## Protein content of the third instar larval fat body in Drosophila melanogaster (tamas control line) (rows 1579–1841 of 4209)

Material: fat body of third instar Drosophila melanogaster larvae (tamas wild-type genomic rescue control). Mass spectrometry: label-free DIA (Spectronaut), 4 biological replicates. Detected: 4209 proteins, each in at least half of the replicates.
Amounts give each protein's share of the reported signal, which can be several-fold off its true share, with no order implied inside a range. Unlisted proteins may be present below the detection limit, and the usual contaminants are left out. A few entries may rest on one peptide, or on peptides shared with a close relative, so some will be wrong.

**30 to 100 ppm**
gene,protein name
Acbp7,LD25952p
Adgf-A,Adenosine deaminase
Adk3,Adenosine kinase
AGO1,"Argonaute-1, isoform A"
AIF,"Putative apoptosis-inducing factor 1, mitochondrial"
anon-EST:Posey268,"Uncharacterized protein, isoform C"
Aos1,Activator of SUMO 1
AOX3,"Aldehyde oxidase 3, isoform A"
AP-1mu,"Adaptor protein complex 1, mu subunit"
Arp3,Actin-related protein 3
Arpc2,Actin-related protein 2/3 complex subunit 2
Atg7,Ubiquitin-like modifier-activating enzyme ATG7
Bub3,"Bub3, isoform A"
Caf1-55,Chromatin assembly factor 1 p55 subunit
CaMKII,Calcium/calmodulin-dependent protein kinase type II alpha chain
Catsup,Protein catecholamines up
Ccdc58,Coiled-coil domain-containing protein 58
Cdk5,Cyclin-dependent kinase 5 homolog
ced-6,PTB domain-containing adapter protein ced-6
CG10977,"Uncharacterized protein, isoform F"
CG11007,Thioredoxin-related transmembrane protein 2 homolog
CG11134,Probable methylthioribulose-1-phosphate dehydratase
CG13096,Ribosomal L1 domain-containing protein CG13096
CG13665,CHK domain-containing protein
CG17202,c-Myc-binding protein homolog
CG18473,Phosphotriesterase-related protein
CG31915,Glycosyltransferase 25 family member
CG3364,GH17623p
CG4196,"Uncharacterized protein, isoform D"
CG8858,Proteasome-associated protein ECM29 homolog
CG9849,PRADC1-like protein
CHMP2B,Charged multivesicular body protein 2b
CIAPIN1,Anamorsin homolog
Cka,"Connector of kinase to AP-1, isoform E"
ClC-b,Chloride channel protein
Coa7,Cytochrome c oxidase assembly factor 7 homolog
crq,Protein croquemort
CT37177,FI01556p
Cyp4d2,Cytochrome P450 4d2
Datp,Bis(5'-nucleosyl)-tetraphosphatase [asymmetrical]
DCTN1-p150,Dynactin subunit 1
Dek,"Dek, isoform C"
Der-1,Derlin-1
dHYPK,GEO07882p1
Dip-C,"Dipeptidase C, isoform A"
Dmel\CG11127,GH12965p
Dmel\CG11771,LD37516p
Dmel\CG14564,DUF4794 domain-containing protein
Dmel\CG15369,GEO12084p1
Dmel\CG1774,GH08048p
Dmel\CG31729,Phospholipid-transporting ATPase
Dmel\CG3226,Calcyclin-binding protein
Dmel\CG3246,FI04421p
Dmel\CG33225,"Uncharacterized protein, isoform C"
Dmel\CG3719,EG:132E8.3 protein
Dmel\CG3842,GH10714p
Dmel\CG42307,GH15104p1
Dmel\CG4306,Gamma-glutamylcyclotransferase
Dmel\CG5112,LD38433p
Dmel\CG5126,LD42035p
Dmel\CG6583,Protein quiver
Dmel\CG6870,GEO08203p1
Dmel\CG7255,"Uncharacterized protein, isoform F"
Dmel\CG7632,SD17025p
Dmel\CG7739,RE36966p
Dmel\CG8066,GEO08281p1
Dmel\CG8112,"Uncharacterized protein, isoform D"
Dmel\CG8237,LD27256p
Dmel\CG8360,Cytidine deaminase
Dmel\CG8389,"Uncharacterized protein, isoform A"
Dmel\CG8531,LD27406p
Dmel\CG9399,Mitochondrial pyruvate carrier
dMEMO,Protein MEMO1
Dpm1,Dolichol-phosphate mannosyltransferase subunit 1
Egfr,Receptor protein-tyrosine kinase
emb,Exportin-1
EMC10,ER membrane protein complex subunit 10
EP(3)3622,LD45603p
faf,Probable ubiquitin carboxyl-terminal hydrolase FAF
FASN3,3-oxoacyl-[acyl-carrier-protein] reductase
frac,"Faulty attraction, isoform F"
Gabat,(S)-3-amino-2-methylpropionate transaminase
GCS1,"Glucosidase 1, isoform B"
Glg1,"Golgi complex-localized glycoprotein 1, isoform B"
Gmppb,Mannose-1-phosphate guanylyltransferase catalytic subunit beta
GstD9,"Glutathione S transferase D9, isoform A"
GstT3,"Glutathione S transferase T3, isoform B"
HBS1,Protein HBS1
how,Protein held out wings
Hrd3,"HMG-coA reductase degradation 3, isoform A"
ics,"Icarus, isoform A"
Ide,Insulin-degrading enzyme
Idgf5,Chitinase-like protein Idgf5
IMP,Inositol-1-monophosphatase
Ipo9,Importin-9
Itpr,"Inositol 1,4,5-trisphosphate receptor"
Klc,Kinesin light chain
Kua,FI14826p
l(2)tid,"DnaJ homolog l(2)tid, mitochondrial"
larp,La-related protein 1
Lst,"Limostatin, isoform B"
lwr,Dorsal interacting protein 4
mbm,Protein mushroom body miniature
MCTS1,Malignant T-cell-amplified sequence 1 homolog
mfas,MIP15217p
Mlc2,Myosin regulatory light chain 2
Mp20,Muscle-specific protein 20
mRpL15,"39S ribosomal protein L15, mitochondrial"
mRpL19,Large ribosomal subunit protein bL19m
mRpL27,"Mitochondrial ribosomal protein L27, isoform A"
mRpL44,Mitochondrial ribosomal protein L44
mRpS35,LD06441p
mt:Cyt-b,Cytochrome b
Naprt,Nicotinate phosphoribosyltransferase
Nasp,Nuclear autoantigenic sperm protein homolog
nclb,Periodic tryptophan protein 1 homolog
ND-ACP,"Acyl carrier protein, mitochondrial"
Ndg,Nidogen
NdufAF4,NADH dehydrogenase [ubiquinone] 1 alpha subcomplex assembly factor 4
Nepl6,LP16634p
NimB2,HL01444p
NitFhit,Nitrilase and fragile histidine triad fusion protein NitFhit
nonA,Protein no-on-transient A
nrv2,Sodium/potassium-transporting ATPase subunit beta-2
Nsun2,tRNA (cytosine(34)-C(5))-methyltransferase
Nt5a,5'-nucleotidase domain-containing protein 1
NT5E-2,"Ecto-5'-nucleotidase 2, isoform A"
NUCB1,Nucleobindin 1
Oatp74D,Solute carrier organic anion transporter family member 74D
Orct,Organic cation transporter protein
p115,General vesicular transport factor p115
p38b,Mitogen-activated protein kinase p38b
p38c,Putative mitogen-activated protein kinase 14C
p47,NSFL1 cofactor p47
p8,RH17958p
pdgy,Luciferin 4-monooxygenase
Pex14,Peroxin-14
Pfdn4,Probable prefoldin subunit 4
Pif1B,FI03639p
Pka-C1,cAMP-dependent protein kinase catalytic subunit 1
Pp1-87B,Serine/threonine-protein phosphatase alpha-2 isoform
prc,Pericardin
PRL-1,PRL-1 phosphatase
Psi,LD35640p
Pvr,"PDGF-and VEGF-receptor related, isoform G"
pzg,LD15904p
Rab8,"Rab8, isoform B"
Rap2l,Small monomeric GTPase
ref(2)P,Protein ref(2)P
rswl,Mitochondrial ribonuclease P protein 1 homolog
S6k,Ribosomal protein S6 kinase
san,Probable N-acetyltransferase san
Sec24AB,"Secretory 24AB, isoform C"
Set,Protein SET
sm,"Smooth, isoform O"
SmB,Small nuclear ribonucleoprotein-associated protein B
Snap24,Synaptosomal-associated protein
sqh,Myosin regulatory light chain sqh
Srg1,GEO12018p1
Stim,Stromal interaction molecule homolog
Su(fu),Suppressor of fused homolog
Sulf1,Extracellular sulfatase SULF-1 homolog
Syx7,LD23667p
TfIIEalpha,Transcription initiation factor IIE subunit alpha
Thor,Eukaryotic translation initiation factor 4E-binding protein
Tim23,SD19278p
TM9SF3,Transmembrane 9 superfamily member
Tmem70,"Transmembrane protein 70 homolog, mitochondrial"
Tmx3,LD24073p
Trabd,RE12073p
trc,Serine/threonine-protein kinase tricornered
Trxr1,"Thioredoxin reductase 1, mitochondrial"
UbcE2M,Nedd8-conjugating enzyme UbcE2M
Ugt301D1,UDP-glucuronosyltransferase
Vha16-1,V-type proton ATPase 16 kDa proteolipid subunit c
VhaM9.7-b,V-type proton ATPase subunit
Vps26,Vacuolar protein sorting-associated protein 26
vsg,"Visgun, isoform E"
wdb,"Widerborst, isoform H"
yellow-f,L-dopachrome tautomerase yellow-f

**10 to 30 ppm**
gene name,description
Acat2,Uncharacterized protein
Acox3,Acyl-coenzyme A oxidase
alpha-Est10,Carboxylic ester hydrolase
alpha-Man-Ia,"Mannosyl-oligosaccharide alpha-1,2-mannosidase IA"
Amacr,"Alpha-methylacyl-CoA racemase, isoform A"
anon-EST:fe1H12,"Uncharacterized protein, isoform D"
APP-BP1,Nedd8-activating enzyme E1 regulatory subunit
Arts,"Artemis, isoform B"
blp,Mitochondrial import inner membrane translocase subunit Tim16
bnb,Protein bangles and beads
bocks,LEM domain-containing protein Bocksbeutel
casp,"Caspar, isoform C"
Ccdc56,"Cytochrome c oxidase assembly factor 3, mitochondrial"
CDC50,Cell cycle control protein 50A
cg12493,"Uncharacterized protein, isoform B"
CG5382,Zinc finger protein-like 1 homolog
CG8475,Probable phosphorylase b kinase regulatory subunit beta
Chchd3,Coiled-coil-helix-coiled-coil-helix domain containing 3
CkIalpha,Casein kinase I isoform alpha
Clic,Chloride intracellular channel Clic
ClpP,ATP-dependent Clp protease proteolytic subunit
CSN1b,COP9 signalosome complex subunit 1b
Cyp4p3,Probable cytochrome P450 4p3
Cyp6d4,Probable cytochrome P450 6d4
Dmel\CG10799,IP16508p
Dmel\CG11414,RING-type E3 ubiquitin transferase
Dmel\CG11975,LD32381p
Dmel\CG13369,Ribokinase
Dmel\CG13457,"Uncharacterized protein, isoform B"
Dmel\CG15445,LD38858p
Dmel\CG1983,Pyridoxal phosphate homeostasis protein
Dmel\CG2641,FI24305p1
Dmel\CG5773,CG5773 protein
Dmel\CG5787,LD23647p
Dmel\CG6766,Endoplasmic reticulum lectin 1
Dmel\CG7556,GH07340p
Dmel\CG8607,Uncharacterized protein
Dmel\CG9257,Malectin domain-containing protein
Dmel\CG9837,"Uncharacterized protein, isoform D"
dod,Putative peptidyl-prolyl cis-trans isomerase dodo
Elp2,Elongator complex protein 2
EMC6,ER membrane protein complex subunit 6
Esyt2,"Extended synaptotagmin-like protein 2, isoform C"
Fmo-1,Flavin-containing monooxygenase
garz,"Gartenzwerg, isoform C"
GckIII,non-specific serine/threonine protein kinase
gish,"Gilgamesh, isoform J"
Gk1,Glycerol kinase
Gmppa,Mannose-1-phosphate guanylyltransferase regulatory subunit alpha
GstE5,Glutathione S transferase E5
Hk,"Hyperkinetic, isoform F"
HL03644,GH02816p
Ho,Heme oxygenase
Hou,Houki
Jupiter,Microtubule-associated protein Jupiter
l(2)efl,Protein lethal(2)essential for life
l(2)gl,Lethal(2) giant larvae protein
Ldh,L-lactate dehydrogenase
mge,Mitochondrial import receptor subunit TOM22 homolog
mRpL37,Large ribosomal subunit protein mL37
mRpL42,"Mitochondrial ribosomal protein L42, isoform A"
mRpS22,GH07821p
mtSSB,"Single-stranded DNA-binding protein, mitochondrial"
Nha2,GH07323p
Osbp,Oxysterol-binding protein
Pef,GH27120p
Pfrx,6-phosphofructo-2-kinase
PlexA,"Plexin A, isoform A"
RagA-B,GH04846p
Rop,Protein ROP
Rox8,FI04408p
rudhira,"Rudhira, isoform G"
Sf3b3,Splicing factor 3B subunit 3
Ski6,FI07225p
Sph35,Phenoloxidase-activating factor 2
srp,Box A-binding factor
stai,RH02809p
Tango11,Transport and Golgi organization protein 11
Tango9,LP09696p
Tmem208,Transmembrane protein 208
TyrRS-m,"Tyrosine--tRNA ligase, mitochondrial"
Ugt37D1,FI03416p
Usp7,Ubiquitin carboxyl-terminal hydrolase 7